## Danio rerio Parvin, beta (parvb)

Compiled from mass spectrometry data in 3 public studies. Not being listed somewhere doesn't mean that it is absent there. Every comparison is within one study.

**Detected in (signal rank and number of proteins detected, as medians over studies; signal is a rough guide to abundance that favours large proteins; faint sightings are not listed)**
* ventricle; rank 800 of 5000 (1 study)
* atrium; rank 990 of 5300 (1 study)
* heart; rank 640 of 1200 (1 study)
* larval trunk; rank 1900 of 5700 (1 study)